Title: BRE2, COMPASS component BRE2, Saccharomyces cerevisiae [P43132]

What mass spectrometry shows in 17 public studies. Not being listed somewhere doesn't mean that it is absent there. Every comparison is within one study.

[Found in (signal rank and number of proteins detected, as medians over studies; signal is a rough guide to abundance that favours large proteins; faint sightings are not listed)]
  cultured cells  no. 2400 of 4000 (15 studies, middle half 2100 to 2500)

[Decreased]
  atg13 deletion vs wild type, both under nitrogen starvation, in Saccharomyces cerevisiae W303-derived yeast cells: 2.5-fold (n=3)
  atg13 pho81 double deletion vs wild type, both under nitrogen starvation, in Saccharomyces cerevisiae W303-derived yeast cells: 2.4-fold (n=3)

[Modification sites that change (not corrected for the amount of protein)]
  S227 phosphorylation (P43132): starvation vs exponential growth, in Saccharomyces cerevisiae BY4741 cells: 2.4-fold lower (n=2)